**Prosap LD13733p in Drosophila melanogaster**

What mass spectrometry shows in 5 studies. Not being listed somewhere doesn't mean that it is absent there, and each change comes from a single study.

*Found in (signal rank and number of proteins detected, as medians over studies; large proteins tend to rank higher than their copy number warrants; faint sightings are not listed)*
- head	no. 3300 of 5800 (2 studies, 2600 to 3900)

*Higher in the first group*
- dissected guts of adult male Drosophila melanogaster; P. entomophila infection (6 h) vs uninfected: 2.4x (n=5)
- dissected guts of adult male Drosophila melanogaster; P. entomophila infection (16 h) vs uninfected: 3x (n=5)

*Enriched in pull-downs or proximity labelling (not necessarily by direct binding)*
- immunoprecipitates from synaptosome preparations of adult Drosophila melanogaster heads; anti-BRP immunoprecipitation vs IgG control: 46x (n=4)
- anti-GFP pull-downs from salivary glands of third instar Drosophila melanogaster larvae; MIM-Emerald pull-down vs yw control pull-down: 5.8x (n=4)